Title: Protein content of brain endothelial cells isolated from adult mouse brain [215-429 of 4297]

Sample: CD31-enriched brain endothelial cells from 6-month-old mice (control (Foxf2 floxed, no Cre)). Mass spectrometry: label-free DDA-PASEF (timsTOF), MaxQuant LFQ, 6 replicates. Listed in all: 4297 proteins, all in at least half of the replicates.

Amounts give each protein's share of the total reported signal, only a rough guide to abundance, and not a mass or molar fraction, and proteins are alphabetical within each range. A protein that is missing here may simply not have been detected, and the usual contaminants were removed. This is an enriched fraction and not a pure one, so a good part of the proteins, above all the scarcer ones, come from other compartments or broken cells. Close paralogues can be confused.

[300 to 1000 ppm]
Acadm Medium-chain specific acyl-CoA dehydrogenase, mitochondrial [P45952]  annotated in: mitochondrion
Acadsb Short/branched chain specific acyl-CoA dehydrogenase, mitochondrial [Q9DBL1]  annotated in: mitochondrion
Acadvl Very long-chain specific acyl-CoA dehydrogenase, mitochondrial [P50544]  annotated in: mitochondrion
Actr3 Actin-related protein 3 [Q99JY9]  annotated in: cytoplasm and cytoskeleton
Adh5 Alcohol dehydrogenase class-3 [P28474]  annotated in: cytoplasm
Ahcy Adenosylhomocysteinase [P50247]  annotated in: cytoplasm and melanosome
Ahcyl2 Putative adenosylhomocysteinase 3 [Q68FL4]  annotated in: cytoplasm and microsome
Ak3 GTP:AMP phosphotransferase AK3, mitochondrial [Q9WTP7]  annotated in: mitochondrion
Akr1a1 Aldo-keto reductase family 1 member A1 [Q9JII6]  annotated in: cytoplasm and cytosol
Alb Albumin [P07724]  annotated in: secreted
Aldh4a1 Delta-1-pyrroline-5-carboxylate dehydrogenase, mitochondrial [Q8CHT0]  annotated in: mitochondrion
Aldh5a1 Succinate-semialdehyde dehydrogenase, mitochondrial [Q8BWF0]  annotated in: mitochondrion
Aldh7a1 Alpha-aminoadipic semialdehyde dehydrogenase [Q9DBF1]  annotated in: cytoplasm and cytosol
Aldh9a1 4-trimethylaminobutyraldehyde dehydrogenase [Q9JLJ2]  annotated in: cytoplasm and cytosol
Anapc5 Anaphase-promoting complex subunit 5 [Q8BTZ4]  annotated in: nucleus and cytoplasm
Ano6 Anoctamin-6 [Q6P9J9]  annotated in: cell membrane
Anp32a Acidic leucine-rich nuclear phosphoprotein 32 family member A [O35381]  annotated in: nucleus and cytoplasm
Anxa3 Annexin A3 [O35639]
Ap1b1 AP-1 complex subunit beta-1 [O35643]  annotated in: cytoplasmic vesicle and clathrin-coated vesicle membrane
Ap2m1 AP-2 complex subunit mu [P84091]  annotated in: cell membrane and membrane
Aqp1 Aquaporin-1 [Q02013]  annotated in: cell membrane
Atp1b3 Sodium/potassium-transporting ATPase subunit beta-3 [P97370]  annotated in: apical cell membrane and basolateral cell membrane
Atp2b3 Calcium-transporting ATPase [Q0VF55]
Atp5f1e ATP synthase F(1) complex subunit epsilon, mitochondrial [P56382]  annotated in: mitochondrion
Atp5mj ATP synthase F(0) complex subunit j, mitochondrial [P56379]  annotated in: mitochondrion
Bcam Basal cell adhesion molecule [Q9R069]  annotated in: cell membrane
Bdh1 D-beta-hydroxybutyrate dehydrogenase, mitochondrial [Q80XN0]  annotated in: mitochondrion
Birc6 Dual E2 ubiquitin-conjugating enzyme/E3 ubiquitin-protein ligase BIRC6 [O88738]  annotated in: Golgi and endosome
Bsg Basigin [P18572]  annotated in: cell membrane and photoreceptor inner segment
Cald1 Caldesmon 1 [E9QA15]
Calu Calumenin [O35887]  annotated in: endoplasmic reticulum and Golgi
Cap1 Adenylyl cyclase-associated protein 1 [P40124]  annotated in: cell membrane
Capn2 Calpain-2 catalytic subunit [O08529]  annotated in: cytoplasm and cell membrane
Capza2 F-actin-capping protein subunit alpha-2 [P47754]
Cavin2 Caveolae-associated protein 2 [Q63918]  annotated in: cytoplasm and cytosol
Cd81 CD81 antigen [P35762]  annotated in: cell membrane and basolateral cell membrane
Cgnl1 Cingulin-like protein 1 [Q6AW69]  annotated in: cell junction and tight junction
Cisd1 CDGSH iron-sulfur domain-containing protein 1 [Q91WS0]  annotated in: mitochondrion
Clic1 Chloride intracellular channel protein 1 [Q9Z1Q5]  annotated in: nucleus and cytoplasm
Csrp1 Cysteine and glycine-rich protein 1 [P97315]  annotated in: nucleus
Ctsb Cathepsin B [P10605]  annotated in: lysosome and melanosome
Cyb5a Cytochrome b5 [P56395]  annotated in: endoplasmic reticulum and microsome membrane
Cycs Cytochrome c, somatic [P62897]  annotated in: mitochondrion
Ddah2 Putative hydrolase DDAH2 [Q99LD8]  annotated in: cytoplasm and mitochondrion
Decr1 2,4-dienoyl-CoA reductase [(3E)-enoyl-CoA-producing], mitochondrial [Q9CQ62]  annotated in: mitochondrion
Dlat Dihydrolipoyllysine-residue acetyltransferase component of pyruvate dehydrogenase complex, mitochondrial [Q8BMF4]  annotated in: mitochondrion
Dynll1 Dynein light chain 1, cytoplasmic [P63168]  annotated in: cytoplasm and cytoskeleton
Eci1 Enoyl-CoA delta isomerase 1, mitochondrial [P42125]  annotated in: mitochondrion
Eef2 Elongation factor 2 [P58252]  annotated in: cytoplasm and nucleus
Ehd4 EH domain-containing protein 4 [Q9EQP2]  annotated in: early endosome membrane and recycling endosome membrane
Eloc Elongin-C [P83940]  annotated in: nucleus
Enpp2 Autotaxin [Q9R1E6]  annotated in: secreted
Erh Enhancer of rudimentary homolog [P84089]  annotated in: nucleus
Erlin2 Erlin-2 [Q8BFZ9]  annotated in: endoplasmic reticulum
Esam Endothelial cell-selective adhesion molecule [Q925F2]  annotated in: cell junction and adherens junction
Etfdh Electron transfer flavoprotein-ubiquinone oxidoreductase, mitochondrial [Q921G7]  annotated in: mitochondrion
Flna Filamin-A [Q8BTM8]  annotated in: cytoplasm and cell cortex
Ganab Neutral alpha-glucosidase AB [Q8BHN3]  annotated in: endoplasmic reticulum and Golgi
Gatm Glycine amidinotransferase, mitochondrial [Q9D964]  annotated in: mitochondrion
Gdi1 Rab GDP dissociation inhibitor alpha [P50396]  annotated in: cytoplasm and Golgi
Gdi2 Rab GDP dissociation inhibitor beta [Q61598]  annotated in: cytoplasm and membrane
Glul Glutamine synthetase [P15105]  annotated in: cytoplasm and cytosol
Gnas Guanine nucleotide-binding protein G(s) subunit alpha isoforms XLas [Q6R0H7]  annotated in: cell membrane and apical cell membrane
Gng5 Guanine nucleotide-binding protein G(I)/G(S)/G(O) subunit gamma-5 [Q80SZ7]  annotated in: cell membrane
Golgb1 Golgin B1 [E9PVZ8]
Gpm6a Neuronal membrane glycoprotein M6-a [P35802]  annotated in: cell membrane and cell projection
Gsta4 Glutathione S-transferase A4 [P24472]  annotated in: cytoplasm
Gstm1 Glutathione S-transferase Mu 1 [P10649]  annotated in: cytoplasm
Gvin1 Interferon-induced very large GTPase 1 [Q80SU7]  annotated in: cytoplasm and cytosol
H1-5 Histone H1.5 [P43276]  annotated in: nucleus and chromosome
Hibadh 3-hydroxyisobutyrate dehydrogenase, mitochondrial [Q99L13]  annotated in: mitochondrion
Hint1 Adenosine 5'-monophosphoramidase HINT1 [P70349]  annotated in: cytoplasm and nucleus
Hint2 Adenosine 5'-monophosphoramidase HINT2 [Q9D0S9]  annotated in: mitochondrion
Hnrnpa1 Heterogeneous nuclear ribonucleoprotein A1 [P49312]  annotated in: nucleus and cytoplasm
Hnrnpl Heterogeneous nuclear ribonucleoprotein L [Q8R081]  annotated in: nucleus and nucleoplasm
Hspa12b Heat shock 70 kDa protein 12B [Q9CZJ2]
Hspa9 Stress-70 protein, mitochondrial [P38647]  annotated in: mitochondrion and nucleus
Htatsf1 17S U2 SnRNP complex component HTATSF1 [Q8BGC0]  annotated in: nucleus and chromosome
Idh3b Isocitrate dehydrogenase [Q91VA7]
Iqgap1 Ras GTPase-activating-like protein IQGAP1 [Q9JKF1]  annotated in: cell membrane and nucleus
Isoc2a Isochorismatase domain-containing protein 2A [P85094]  annotated in: cytoplasm and nucleus
Itga1 Integrin alpha-1 [Q3V3R4]  annotated in: membrane
Itga6 Integrin alpha-6 [Q61739]  annotated in: cell membrane
Ivd Isovaleryl-CoA dehydrogenase, mitochondrial [Q9JHI5]  annotated in: mitochondrion
Krt18 Keratin, type I cytoskeletal 18 [P05784]  annotated in: nucleus and cytoplasm
Krt8 Keratin, type II cytoskeletal 8 [P11679]  annotated in: cytoplasm and nucleus
Ktn1 Kinectin [Q61595]  annotated in: endoplasmic reticulum
Letm1 Mitochondrial proton/calcium exchanger protein [Q9Z2I0]  annotated in: mitochondrion
Lmna Prelamin-A/C [P48678]  annotated in: nucleus and nucleoplasm
Ly6c1/Ly6c2 Lymphocyte antigen 6C1 [P0CW02]  annotated in: cell membrane
M6pr Cation-dependent mannose-6-phosphate receptor [P24668]  annotated in: lysosome
Map4 Microtubule-associated protein 4 [P27546]  annotated in: cytoplasm and cytoskeleton
Mt3 Metallothionein-3 [P28184]
Myh11 Myosin-11 [O08638]  annotated in: melanosome and cytoplasm
Myo18a Unconventional myosin-XVIIIa [Q9JMH9]  annotated in: Golgi and cytoplasm
Ncl Nucleolin [P09405]  annotated in: nucleus and nucleolus
Ndrg1 Protein NDRG1 [Q62433]  annotated in: cytoplasm and cytosol
Ndufa12 NADH dehydrogenase [ubiquinone] 1 alpha subcomplex subunit 12 [Q7TMF3]  annotated in: mitochondrion
Ndufa13 NADH dehydrogenase [ubiquinone] 1 alpha subcomplex subunit 13 [Q9ERS2]  annotated in: mitochondrion and nucleus
Ndufa5 NADH dehydrogenase [ubiquinone] 1 alpha subcomplex subunit 5 [Q9CPP6]  annotated in: mitochondrion
Ndufa6 NADH dehydrogenase [ubiquinone] 1 alpha subcomplex subunit 6 [Q9CQZ5]  annotated in: mitochondrion
Ndufa7 NADH dehydrogenase [ubiquinone] 1 alpha subcomplex subunit 7 [Q9Z1P6]  annotated in: mitochondrion
Ndufa8 NADH dehydrogenase [ubiquinone] 1 alpha subcomplex subunit 8 [Q9DCJ5]  annotated in: mitochondrion
Ndufa9 NADH dehydrogenase [ubiquinone] 1 alpha subcomplex subunit 9, mitochondrial [Q9DC69]  annotated in: mitochondrion
Ndufb11 NADH dehydrogenase [ubiquinone] 1 beta subcomplex subunit 11, mitochondrial [O09111]  annotated in: mitochondrion
Ndufb5 NADH dehydrogenase [ubiquinone] 1 beta subcomplex subunit 5, mitochondrial [Q9CQH3]  annotated in: mitochondrion
Ndufb6 NADH dehydrogenase [ubiquinone] 1 beta subcomplex subunit 6 [Q3UIU2]  annotated in: mitochondrion
Ndufb8 NADH dehydrogenase [ubiquinone] 1 beta subcomplex subunit 8, mitochondrial [Q9D6J5]  annotated in: mitochondrion
Ndufs1 NADH-ubiquinone oxidoreductase 75 kDa subunit, mitochondrial [Q91VD9]  annotated in: mitochondrion
Ndufs2 NADH dehydrogenase [ubiquinone] iron-sulfur protein 2, mitochondrial [Q91WD5]  annotated in: mitochondrion
Ndufs3 NADH dehydrogenase [ubiquinone] iron-sulfur protein 3, mitochondrial [Q9DCT2]  annotated in: mitochondrion
Ndufs4 NADH dehydrogenase [ubiquinone] iron-sulfur protein 4, mitochondrial [Q9CXZ1]  annotated in: mitochondrion
Ndufs8 NADH dehydrogenase [ubiquinone] iron-sulfur protein 8, mitochondrial [Q8K3J1]  annotated in: mitochondrion
Ndufv1 NADH dehydrogenase [ubiquinone] flavoprotein 1, mitochondrial [Q91YT0]  annotated in: mitochondrion
Nherf2 Na(+)/H(+) exchange regulatory cofactor NHE-RF2 [Q9JHL1]  annotated in: endomembrane system and nucleus
Nipsnap2 Protein NipSnap homolog 2 [O55126]  annotated in: mitochondrion and cytoplasm
Nme2 Nucleoside diphosphate kinase B [Q01768]  annotated in: cytoplasm and cell projection
Nono Non-POU domain-containing octamer-binding protein [Q99K48]  annotated in: nucleus and nucleolus
Npm1 Nucleophosmin [Q61937]  annotated in: nucleus and nucleolus
Ogdh 2-oxoglutarate dehydrogenase complex component E1 [Q60597]  annotated in: mitochondrion and nucleus
Park7 Parkinson disease protein 7 homolog [Q99LX0]  annotated in: cell membrane and cytoplasm
Pc Pyruvate carboxylase, mitochondrial [Q05920]  annotated in: mitochondrion
Pcbp1 Poly(rC)-binding protein 1 [P60335]  annotated in: nucleus and cytoplasm
Pcca Propionyl-CoA carboxylase alpha chain, mitochondrial [Q91ZA3]  annotated in: mitochondrion
Pccb Propionyl-CoA carboxylase beta chain, mitochondrial [Q99MN9]  annotated in: mitochondrion
Pdia6 Protein disulfide-isomerase A6 [Q922R8]  annotated in: endoplasmic reticulum and cell membrane
Phb2 Prohibitin-2 [O35129]  annotated in: mitochondrion and cytoplasm
Plec Plectin [Q9QXS1]  annotated in: cytoplasm and cytoskeleton
Podxl Podocalyxin [Q9R0M4]  annotated in: apical cell membrane and cell projection
Pon3 Serum paraoxonase/lactonase 3 [Q62087]  annotated in: secreted and extracellular space
Ppib Peptidyl-prolyl cis-trans isomerase B [P24369]  annotated in: endoplasmic reticulum and melanosome
Ppp1r1b Protein phosphatase 1 regulatory subunit 1B [Q60829]  annotated in: cytoplasm
Ppp2r1a Serine/threonine-protein phosphatase 2A 65 kDa regulatory subunit A alpha isoform [Q76MZ3]  annotated in: cytoplasm and nucleus
Ppt1 Palmitoyl-protein thioesterase 1 [O88531]  annotated in: lysosome and secreted
Prdx3 Thioredoxin-dependent peroxide reductase, mitochondrial [P20108]  annotated in: mitochondrion and cytoplasm
Prxl2a Peroxiredoxin-like 2A [Q9CYH2]  annotated in: cytoplasm and secreted
Psap Prosaposin [Q61207]  annotated in: secreted and lysosome
Ptms Parathymosin [Q9D0J8]
Pura Transcriptional activator protein Pur-alpha [P42669]  annotated in: nucleus
Rab11b Ras-related protein Rab-11B [P46638]  annotated in: recycling endosome membrane and cytoplasmic vesicle
Rab14 Ras-related protein Rab-14 [Q91V41]  annotated in: recycling endosome and early endosome membrane
Rab1a Ras-related protein Rab-1A [P62821]  annotated in: Golgi and endoplasmic reticulum
Rab2a Ras-related protein Rab-2A [P53994]  annotated in: endoplasmic reticulum and melanosome
Rab7a Ras-related protein Rab-7a [P51150]  annotated in: cytoplasmic vesicle and phagosome membrane
Ran GTP-binding nuclear protein Ran [P62827]  annotated in: nucleus and cytoplasm
Ranbp2 E3 SUMO-protein ligase RanBP2 [Q9ERU9]  annotated in: nucleus and nuclear pore complex
Rap1b Ras-related protein Rap-1b [Q99JI6]  annotated in: cell membrane and cytoplasm
Reep5 Receptor expression-enhancing protein 5 [Q60870]  annotated in: endoplasmic reticulum and sarcoplasmic reticulum membrane
Rhoa Transforming protein RhoA [Q9QUI0]  annotated in: cell membrane and cytoplasm
Rpl11 Large ribosomal subunit protein uL5 [Q9CXW4]  annotated in: nucleus and nucleolus
Rpl12 Large ribosomal subunit protein uL11 [P35979]  annotated in: cytoplasm
Rpl17 Large ribosomal subunit protein uL22 [Q9CPR4]  annotated in: cytoplasm
Rpl18 Large ribosomal subunit protein eL18 [P35980]  annotated in: cytoplasm and cytosol
Rpl19 Large ribosomal subunit protein eL19 [P84099]  annotated in: cytoplasm
Rpl23 Large ribosomal subunit protein uL14 [P62830]  annotated in: cytoplasm
Rpl23a Large ribosomal subunit protein uL23 [P62751]  annotated in: cytoplasm and nucleus
Rpl27a Large ribosomal subunit protein uL15 [P14115]  annotated in: cytoplasm
Rpl4 Large ribosomal subunit protein uL4 [Q9D8E6]  annotated in: cytoplasm
Rplp0 Large ribosomal subunit protein uL10 [P14869]  annotated in: nucleus and cytoplasm
Rplp1 Large ribosomal subunit protein P1 [P47955]
Rpn2 Dolichyl-diphosphooligosaccharide--protein glycosyltransferase subunit 2 [Q9DBG6]  annotated in: endoplasmic reticulum
Rps10 Small ribosomal subunit protein eS10 [P63325]  annotated in: cytoplasm and nucleus
Rps12 Small ribosomal subunit protein eS12 [P63323]  annotated in: nucleus and nucleolus
Rps13 Small ribosomal subunit protein uS15 [P62301]  annotated in: cytoplasm and nucleus
Rps16 Small ribosomal subunit protein uS9 [P14131]  annotated in: cytoplasm and nucleus
Rps18 Small ribosomal subunit protein uS13 [P62270]  annotated in: cytoplasm
Rps25 Small ribosomal subunit protein eS25 [P62852]  annotated in: cytoplasm
Rps28 Small ribosomal subunit protein eS28 [P62858]  annotated in: cytoplasm and cytosol
Rps29 Small ribosomal subunit protein uS14 [P62274]  annotated in: cytoplasm and cytosol
Rps3 Small ribosomal subunit protein uS3 [P62908]  annotated in: cytoplasm and nucleus
Rps5 Small ribosomal subunit protein uS7 [P97461]  annotated in: cytoplasm and nucleus
Rpsa Small ribosomal subunit protein uS2 [P14206]  annotated in: cell membrane and cytoplasm
Rtn4 Reticulon-4 [Q99P72]  annotated in: endoplasmic reticulum and cell membrane
Scfd1 Sec1 family domain-containing protein 1 [Q8BRF7]  annotated in: cytoplasm and endoplasmic reticulum
Sdhb Succinate dehydrogenase [ubiquinone] iron-sulfur subunit, mitochondrial [Q9CQA3]  annotated in: mitochondrion
Sdhc Succinate dehydrogenase cytochrome b560 subunit, mitochondrial [Q9CZB0]  annotated in: mitochondrion
Sec61b Protein transport protein Sec61 subunit beta [Q9CQS8]  annotated in: endoplasmic reticulum
Septin11 Septin-11 [Q8C1B7]  annotated in: cytoplasm and cytoskeleton
Septin7 Septin-7 [O55131]  annotated in: cytoplasm and chromosome
Serpinb6 Serpin B6 [Q60854]  annotated in: cytoplasm
Sf3b6 Splicing factor 3B subunit 6 [P59708]  annotated in: nucleus
Sfxn3 Sideroflexin-3 [Q91V61]  annotated in: mitochondrion
Slc16a2 Monocarboxylate transporter 8 [O70324]  annotated in: cell membrane and apical cell membrane
Slc1a2 Excitatory amino acid transporter 2 [P43006]  annotated in: cell membrane
Slc1a3 Excitatory amino acid transporter 1 [P56564]  annotated in: cell membrane
Slc25a12 Electrogenic aspartate/glutamate antiporter SLC25A12, mitochondrial [Q8BH59]  annotated in: mitochondrion
Slc38a3 Sodium-coupled neutral amino acid transporter 3 [Q9DCP2]  annotated in: cell membrane and basolateral cell membrane
Slc4a10 Sodium-driven chloride bicarbonate exchanger [Q5DTL9]  annotated in: basolateral cell membrane and apical cell membrane
Slc4a2 Anion exchange protein 2 [P13808]  annotated in: apical cell membrane and basolateral cell membrane
Spr Sepiapterin reductase [Q64105]  annotated in: cytoplasm
Sptan1 Spectrin alpha chain, non-erythrocytic 1 [P16546]  annotated in: cytoplasm and cytoskeleton
Stip1 Stress-induced-phosphoprotein 1 [Q60864]  annotated in: cytoplasm and nucleus
Stk39 STE20/SPS1-related proline-alanine-rich protein kinase [Q9Z1W9]  annotated in: cytoplasm and nucleus
Stx12 Syntaxin-12 [Q9ER00]  annotated in: endosome membrane and Golgi
Sucla2 Succinate--CoA ligase [ADP-forming] subunit beta, mitochondrial [Q9Z2I9]  annotated in: mitochondrion
Suclg2 Succinate--CoA ligase [GDP-forming] subunit beta, mitochondrial [Q9Z2I8]  annotated in: mitochondrion
Tagln Transgelin [P37804]  annotated in: cytoplasm
Taldo1 Transaldolase [Q93092]  annotated in: nucleus and cytoplasm
Thbs1 Thrombospondin-1 [P35441]  annotated in: secreted and cell surface
Timp3 Metalloproteinase inhibitor 3 [P39876]  annotated in: secreted and extracellular space
Tinagl1 Tubulointerstitial nephritis antigen-like [Q99JR5]  annotated in: secreted
Tmed10 Transmembrane emp24 domain-containing protein 10 [Q9D1D4]  annotated in: endoplasmic reticulum and Golgi
Tmed2 Transmembrane emp24 domain-containing protein 2 [Q9R0Q3]  annotated in: cytoplasmic vesicle membrane and cytoplasmic vesicle
Tmem259 Membralin [Q8CIV2]  annotated in: endoplasmic reticulum
Tpm1 Tropomyosin alpha-1 chain [P58771]  annotated in: cytoplasm and cytoskeleton
Tpm3-rs7 Tropomyosin 3, related sequence 7 [D3Z2H9]
Tpm4 Tropomyosin alpha-4 chain [Q6IRU2]  annotated in: cytoplasm and cytoskeleton
Tufm Elongation factor Tu, mitochondrial [Q8BFR5]  annotated in: mitochondrion
Txn Thioredoxin [P10639]  annotated in: nucleus and cytoplasm
Uba1 Ubiquitin-like modifier-activating enzyme 1 [Q02053]  annotated in: cytoplasm and mitochondrion
Uqcrfs1 Cytochrome b-c1 complex subunit Rieske, mitochondrial [Q9CR68]  annotated in: mitochondrion
Vat1l Synaptic vesicle membrane protein VAT-1 homolog-like [Q80TB8]
Wdr1 WD repeat-containing protein 1 [O88342]  annotated in: cytoplasm and cytoskeleton
Xdh Xanthine dehydrogenase/oxidase [Q00519]  annotated in: cytoplasm and peroxisome
Ywhag 14-3-3 protein gamma [P61982]  annotated in: cytoplasm and cytosol